## Ncor2, Nuclear receptor co-repressor 2 in Rattus norvegicus

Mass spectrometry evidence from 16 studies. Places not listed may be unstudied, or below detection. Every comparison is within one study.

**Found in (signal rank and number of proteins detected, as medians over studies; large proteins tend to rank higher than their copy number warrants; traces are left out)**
neurointermediate lobe of pituitary — no. 2200 of 7400 (2 studies, 1300 to 3200)
heart primordium — no. 2300 of 7200 (1 study)
INS-1E cells — no. 2800 of 10000 (1 study)
astrocytes — no. 1900 of 3700 (1 study)
R28 cells — no. 2300 of 4200 (1 study)
primitive heart tube — no. 3100 of 7100 (1 study)
INS-1 cells — no. 2800 of 5000 (1 study)
atrial cardiomyocytes — no. 2700 of 4400 (1 study)
medial prefrontal cortex — no. 3100 of 4500 (1 study)
cardiomyocytes — no. 3500 of 5500 (1 study)
bone marrow mesenchymal stromal cells — no. 4300 of 7300 (1 study)
frontal cortex — no. 4500 of 6700 (1 study)

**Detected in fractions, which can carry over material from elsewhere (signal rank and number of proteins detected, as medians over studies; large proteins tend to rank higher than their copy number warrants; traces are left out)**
INS-1E cells, membranes — no. 1900 of 9300 (1 study)

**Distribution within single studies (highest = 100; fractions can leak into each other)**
fractions of INS-1E cells: membranes 100, whole 63, nucleus 52, cytoplasm 48

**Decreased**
thapsigargin 200 nM (24 h) vs untreated [rat INS-1E insulinoma cells]: 1.5x (n=2)

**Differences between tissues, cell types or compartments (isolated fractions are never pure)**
cytoplasm vs total lysate [Rattus norvegicus INS-1E cells]: 1.7x lower (n=3)

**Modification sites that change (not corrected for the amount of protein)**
S1024 phosphorylation (D3ZXN9): cyclosporine A (3 days) vs saline vehicle [kidney of Wistar rats]: 1.7x higher (n=4)
S1024 phosphorylation (D3ZXN9): cyclosporine A (3 weeks) vs saline vehicle [kidney of Wistar rats]: 1.5x higher (n=4)
S1028 phosphorylation (A0A0G2JU91): tacrolimus vs DMSO/PEG vehicle [kidney of Wistar rats]: 1.5x higher (n=5)
S1183 phosphorylation (A0A0G2JU91): tacrolimus vs DMSO/PEG vehicle [kidney of Wistar rats]: 1.4x higher (n=5)
S1183 phosphorylation (A0A0G2JU91): thapsigargin vs untreated [differentiated rat L6 myotubes]: 2.4x lower (n=4)
S1858 phosphorylation (A0A0G2JU91): myocardial hypertrophy and fibrosis model vs control [rat cardiac cells in an in vitro model of myocardial hypertrophy and fibrosis]: 1.7x higher (n=3)
S1930 phosphorylation (D3ZXN9): cyclosporine A (3 days) vs saline vehicle [kidney of Wistar rats]: 1.7x higher (n=4)